## FCER1G High affinity immunoglobulin epsilon receptor subunit gamma in Homo sapiens [P30273]

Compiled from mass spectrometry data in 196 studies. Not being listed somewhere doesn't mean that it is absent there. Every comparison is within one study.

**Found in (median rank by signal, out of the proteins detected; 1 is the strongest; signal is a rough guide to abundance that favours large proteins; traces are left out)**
- microglia: #320 of 7200 (1 study)
- head and neck squamous cell carcinoma tumor: #360 of 9200 (1 study)
- monocyte-derived macrophages: #400 of 4300 (9 studies, middle half 320 to 860)
- macrophages: #400 of 3600 (2 studies, 360 to 450)
- intermediate monocytes: #450 of 4100 (1 study)
- bronchoalveolar lavage fluid: #530 of 4600 (1 study)
- skin mast cells: #450 of 2900 (1 study)
- iPSC-derived macrophages: #640 of 5300 (3 studies, 200 to 640)
- neutrophils: #470 of 2900 (5 studies, 250 to 1700)
- platelets: #570 of 3300 (6 studies, 360 to 750)
- THP-1 cells (Homo sapiens with Mycobacterium marinum): #570 of 3100 (1 study)
- blood platelets: #530 of 2600 (4 studies, 230 to 2100)
- blood neutrophils: #660 of 3800 (9 studies, middle half 430 to 960)
- gingival crevicular fluid (Homo sapiens with microbial community): #530 of 2500 (1 study)
- aortic valve: #680 of 3800 (1 study)
- monocytes: #600 of 2900 (4 studies, 400 to 1500)
- blood: #690 of 3400 (1 study)
- peripheral blood mononuclear cells: #1100 of 5900 (3 studies, 100 to 1100)
- mobilized peripheral blood CD34+ cells: #1300 of 8300 (1 study)
- spleen: #880 of 3200 (1 study)
- iPSC-derived microglia: #1300 of 6500 (3 studies, 370 to 1600)
- THP-1 macrophages: #1000 of 4000 (8 studies, middle half 730 to 1300)
- low-density neutrophils: #920 of 3200 (1 study)
- thrombus: #820 of 2300 (1 study)
- bone marrow: #1100 of 3800 (2 studies)
- liver metastasis: #1500 of 7000 (1 study)
- olfactory bulb: #1000 of 3300 (1 study)
- carotid atherosclerotic plaque: #1200 of 4400 (1 study)
- lung tumor: #1500 of 6600 (3 studies, 1100 to 2000)
- glioblastoma: #1200 of 4300 (2 studies, 1200 to 1300)
- lung: #1600 of 7300 (4 studies, 1100 to 3100)
- adipose tissue mast cells: #1100 of 3000 (1 study)
- MUTZ-3 cells: #1300 of 4200 (1 study)
- sputum: #1000 of 2600 (1 study)
- AML cells: #1600 of 6300 (2 studies, 1500 to 1600)
- meningioma: #930 of 2100 (1 study)
- THP-1 cells: #1400 of 4800 (15 studies, middle half 900 to 2100)
- occipital artery: #1300 of 4200 (1 study)
- circulating osteoprogenitor cells: #1100 of 2900 (1 study)
- olfactory mucosa: #1300 of 3300 (1 study)
- tumor-associated macrophages: #1500 of 4700 (2 studies, 1200 to 1800)
- 3D bone model: #1300 of 3300 (1 study)
- leukemic stem/progenitor cells: #2000 of 7800 (1 study)
- vertebra: #1800 of 5700 (1 study)
- monocytes (Homo sapiens with Zika virus): #1400 of 2800 (1 study)
- placental villi: #1500 of 3200 (1 study)
- OCI-AML3 cells: #2000 of 5200 (2 studies, 1600 to 2300)
- uterine fluid: #1300 of 2400 (1 study)
- PL-21 cells: #2100 of 5700 (1 study)
- melanoma: #2200 of 6100 (2 studies, 1500 to 2900)
- craniopharyngioma: #2100 of 5300 (1 study)
- brainstem: #1800 of 4000 (1 study)
- carotid artery: #1300 of 2200 (1 study)
- thoracic aorta: #2400 of 6800 (1 study)
- colorectal tumor: #2300 of 6300 (2 studies, 1800 to 2800)
- sonicate fluid: #1500 of 2700 (1 study)
- pancreatic tumor: #2200 of 5100 (4 studies, 1600 to 2800)
- THP-1 cells (Homo sapiens with Semliki Forest virus): #2100 of 4900 (1 study)
- liver: #2100 of 4900 (10 studies, middle half 1500 to 2500)
- synovial fibroblasts: #1500 of 2200 (1 study)
- epithelium overlying fibroblastic foci: #1600 of 2500 (1 study)
- nasal mucosa: #2000 of 4000 (1 study)
- ovarian tumor: #2700 of 7300 (3 studies, 1800 to 3000)
- ovarian carcinoma: #2200 of 4400 (1 study)
- skull: #2300 of 5100 (1 study)
- rectal cancer: #2100 of 4000 (1 study)
- CD34+ hematopoietic stem/progenitor cells: #2800 of 7000 (1 study)
- pelvis: #2500 of 5400 (1 study)
- high-grade glioma: #2300 of 4600 (1 study)
- SKM-1 cells: #2700 of 6000 (1 study)
- temporal artery: #2200 of 4200 (1 study)
- fibroblastic foci: #1800 of 2700 (1 study)
- MV4-11 cells: #2800 of 6300 (4 studies, 1600 to 5100)
- placental villi (Homo sapiens with Zika virus): #2000 of 3200 (1 study)
- U937 cells: #2500 of 4900 (3 studies, 2200 to 2900)
- Mono-Mac-6 cells: #2800 of 6000 (1 study)
- mitral valve: #2000 of 3000 (1 study)
- MEG-01 cells: #3200 of 7300 (2 studies, 3000 to 3300)
- white matter: #2300 of 3600 (1 study)
- adrenal gland: #3200 of 6900 (2 studies, 3100 to 3200)
- pleura: #2900 of 5500 (1 study)
- NB4 cells: #2400 of 3800 (1 study)
- skin: #2800 of 5000 (2 studies, 2500 to 3000)
- breast tumor: #3000 of 5800 (2 studies, 2900 to 3000)
- Burkitt lymphoma tumor: #2700 of 4900 (1 study)
- bone marrow plasma cells: #3100 of 5900 (1 study)
- AML blasts: #3200 of 5800 (2 studies, 2100 to 4300)
- SET-2 cells: #3200 of 5900 (1 study)
- hepatocytes: #2800 of 4500 (1 study)
- SIG-M5 cells: #3300 of 5800 (1 study)
- colon: #3300 of 5800 (2 studies, 2900 to 3800)
- breast: #3600 of 6600 (2 studies, 3200 to 3900)
- peripheral blood AML blasts: #3300 of 5500 (1 study)
- OCI-AML2 cells: #3400 of 5200 (2 studies, 2700 to 4100)
- CD4+CCR6- T cells: #3300 of 5000 (1 study)
- U1 cells (Homo sapiens with Human immunodeficiency virus 1): #3900 of 6400 (1 study)
- temporal cortex: #3600 of 5300 (1 study)
- peripheral blood leukemia cells: #3700 of 5600 (2 studies, 3600 to 3800)
- MM6 cells: #3800 of 5900 (1 study)
- HEL cells: #3700 of 5500 (1 study)
- HEL92.1.7 cells: #3900 of 5800 (1 study)
- PLB-985 cells: #3900 of 5900 (1 study)
- kidney cortex: #4100 of 6200 (1 study)
- synovial membrane: #4400 of 7000 (1 study)
- tumor: #4300 of 6200 (1 study)
- prefrontal cortex: #5500 of 8500 (1 study)
- medulloblastoma: #5400 of 8200 (1 study)
- medulloblastoma tumor: #5500 of 8300 (1 study)

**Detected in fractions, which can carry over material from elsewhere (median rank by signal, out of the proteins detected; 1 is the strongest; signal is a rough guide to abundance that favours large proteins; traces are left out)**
- THP-1 macrophages, lipid droplets: #73 of 1600 (1 study)
- monocyte-derived macrophages, cell surface: #85 of 890 (1 study)
- blood plasma, extracellular vesicles: #180 of 1500 (5 studies, 41 to 430)
- lung, extracellular vesicles: #260 of 1800 (1 study)
- natural killer cells, extracellular vesicles: #170 of 700 (1 study)
- PLB-985 cells, extracellular vesicles (Homo sapiens with Aspergillus fumigatus): #260 of 1500 (1 study)
- ascites, extracellular vesicles: #260 of 1500 (1 study)
- lung, soluble fraction: #340 of 2300 (1 study)
- PLB-985 cells, extracellular vesicles: #300 of 1500 (1 study)
- appendix, lysosome-enriched fraction: #500 of 2100 (1 study)
- platelets, secretome: #500 of 1900 (1 study)
- MOLM-14 cells, extracellular vesicles: #830 of 2800 (1 study)

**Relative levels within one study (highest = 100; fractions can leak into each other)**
- Kupffer cells 100
- THP-1 cells 100, PL-21 cells 95, OCI-AML3 cells 89, U-937 cells 73, down to NB4 cells 4

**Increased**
- leukocyte adhesion deficiency vs healthy, in purified blood neutrophil granulocytes from humans: 1.6-fold (n=3)
- triple-negative breast tumor vs matched adjacent non-tumor tissue, in surgically resected breast tissue from patients with triple-negative breast cancer: 1.9-fold (n=9)
- hESC-macrophage engraftment vs no macrophages, day 3, in engineered cardiac microtissues from human embryonic stem cell-derived cardiomyocytes and fibroblasts: quantified only in Macrophage day 3 (n=7)
- 1000 nM PTN vs untreated, in human iPSC-derived microglia-like cells: 1.7-fold (n=4)
- severe alcohol-related hepatitis vs healthy liver, in RIPA-soluble protein fraction of human liver tissue: 1.5-fold (n=11)
- autoimmune hepatitis vs metabolic dysfunction-associated steatotic liver disease, in liver tissue of adults: 1.9-fold (n=15)
- M1 macrophages vs monocytes, in monocyte-derived myeloid cells from healthy human blood donors vs monocytes from healthy human blood donors: 2.5-fold (n=3)
- wild-type FLI1 overexpression vs empty vector, in human MEG-01 megakaryoblastic cells: 1.7-fold (n=4)
- interferon gamma (M1 polarisation) vs M-CSF-only control, in surface proteins of human monocyte-derived macrophages differentiated in culture from CD14+ blood monocytes: 1.6-fold (n=2)
- CAF-induced MDSC vs immature dendritic cells, in monocyte-derived myeloid cells from healthy human blood donors: 5.1-fold (n=3)
- PMA-differentiated M0 macrophages vs undifferentiated THP-1 monocytes, in PMA-differentiated human THP-1 macrophages vs human THP-1 cells: 1.7-fold (n=3)
- M1-like polarization (IFN-gamma + LPS) vs M0 macrophages, in PMA-differentiated human THP-1 macrophages: 2.1-fold (n=3)
- prostratin vs untreated, in human U1 promonocytic cells latently infected with HIV-1: 4.1-fold (n=3)
- DON vs untreated, in human U1 promonocytic cells latently infected with HIV-1: 1.6-fold (n=3)
- DON plus prostratin vs untreated, in human U1 promonocytic cells latently infected with HIV-1: 1.7-fold (n=3)
- reconditioning with whole blood vs decellularized, in tissue-engineered human veins: 3.4-fold (n=15)

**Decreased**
- hepatocellular carcinoma tumor vs adjacent non-tumor tissue, in liver tissue from patients with hepatocellular carcinoma: 1.9-fold (n=124)
- 100 nM crenolanib vs DMSO control, in human MOLM-14 acute myeloid leukemia cells: 2-fold (n=3)
- crenolanib plus HPI-1 combination vs DMSO control, in human MOLM-14 acute myeloid leukemia cells: 1.7-fold (n=3)
- 100 nM crenolanib vs DMSO control, in extracellular vesicles secreted by human MOLM-14 acute myeloid leukemia cells: 2-fold (n=3)
- 10 nM crenolanib plus 50 nM HPI-1 vs DMSO control, in extracellular vesicles secreted by human MOLM-14 acute myeloid leukemia cells: 1.7-fold (n=3)
- interleukin-4 (M2a polarisation) vs M-CSF-only control, in surface proteins of human monocyte-derived macrophages differentiated in culture from CD14+ blood monocytes: 3.6-fold (n=2)
- leiomyosarcoma vs undifferentiated pleomorphic sarcoma, in formalin-fixed paraffin-embedded soft tissue sarcoma tumours from patients: 2.2-fold (n=10)
- synovial sarcoma vs undifferentiated pleomorphic sarcoma, in formalin-fixed paraffin-embedded soft tissue sarcoma tumours from patients: 2.6-fold (n=8)
- primary ciliary dyskinesia vs cystic fibrosis before therapy, in sputum of adults and adolescents: 1.9-fold (n=29)
- M2-like polarization (IL-4 + IL-13) vs M0 macrophages, in PMA-differentiated human THP-1 macrophages: 2.6-fold (n=3)

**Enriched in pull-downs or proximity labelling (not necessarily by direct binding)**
- galectin-9 IP vs isotype IgG IP, in anti-galectin-9 immunoprecipitates from human monocyte-derived dendritic cells vs anti-IgG isotype control immunoprecipitates from human monocyte-derived dendritic cells: quantified only in Gal9 IP (n=3)

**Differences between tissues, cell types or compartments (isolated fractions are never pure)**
- immune-enriched vs tumor-enriched cellular neighborhood, in archival FFPE triple-negative breast cancer tissue, laser-microdissected cellular neighborhoods: 18-fold higher (n=4)
- epithelium overlying fibroblastic foci vs IPF alveoli, in laser-capture microdissected formalin-fixed lung tissue from humans: 1.5-fold lower (n=11)
- FOXJ1-positive vs FOXJ1-negative epithelium, in laser-microdissected epithelial cells from human fallopian tube lesions and high-grade serous carcinoma: 2.3-fold lower (n=25)
- fibroblastic foci vs IPF alveoli, in laser-capture microdissected formalin-fixed lung tissue from humans: 2-fold lower (n=12)
- monocytes vs CD8+ T cells, in Homo sapiens: quantified only in Monocytes (n=4)

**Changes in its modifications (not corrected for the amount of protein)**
- S69 phosphorylation (P30273): SCF (8 min) vs untreated, in human skin-derived mast cells cultured from skin: 2.2-fold higher (n=3)
- S69 phosphorylation (P30273): SCF (30 min) vs untreated, in human skin-derived mast cells cultured from skin: 2.5-fold higher (n=3)
- S69 phosphorylation (P30273): SCF (8 min) vs untreated, in human skin-derived mast cells cultured from foreskin tissue: 2.2-fold higher (n=3)
- S69 phosphorylation (P30273): SCF (30 min) vs untreated, in human skin-derived mast cells cultured from foreskin tissue: 2.5-fold higher (n=3)
- T66 phosphorylation (P30273): CRP-XL (10 µg/ml, 5 min) vs resting, in washed blood platelets from healthy adult volunteers: 4-fold higher (n=5)
- T66 phosphorylation (P30273): overnight delay vs direct processing, both snap-frozen, in mononuclear cells from acute myeloid leukemia patient blood, snap-frozen: quantified only in overnight, snap-frozen (n=2)
- T66 phosphorylation (P30273): SCF (8 min) vs untreated, in human skin-derived mast cells cultured from skin: 55-fold higher (n=3)
- T75 phosphorylation (P30273): CRP-XL (10 µg/ml, 5 min) vs resting, in washed blood platelets from healthy adult volunteers: 4.4-fold higher (n=5)
- T75 phosphorylation (P30273): vvDD-IL2 vaccinia virus infection vs mock, in human PANC-1 pancreatic carcinoma cells: 1.6-fold higher (n=4)
- T75 phosphorylation (P30273): SCF (30 min) vs untreated, in human skin-derived mast cells cultured from skin: 1.6-fold higher (n=3)
- T75 phosphorylation (P30273): SCF (30 min) vs untreated, in human skin-derived mast cells cultured from foreskin tissue: 1.6-fold higher (n=3)
- T78 phosphorylation (P30273): SCF (30 min) vs untreated, in human skin-derived mast cells cultured from skin: 1.6-fold lower (n=3)
- T78 phosphorylation (P30273): SCF (30 min) vs untreated, in human skin-derived mast cells cultured from foreskin tissue: 1.6-fold lower (n=3)
- Y58 phosphotyrosine (P30273): CRP-XL (10 µg/ml, 5 min) vs resting, in washed blood platelets from healthy adult volunteers: 4.2-fold higher (n=5)
- Y65 phosphotyrosine (P30273): CRP-XL (10 µg/ml, 5 min) vs resting, in washed blood platelets from healthy adult volunteers: 4-fold higher (n=5)
- Y76 phosphotyrosine (P30273): CRP-XL (10 µg/ml, 5 min) vs resting, in washed blood platelets from healthy adult volunteers: 3.1-fold higher (n=5)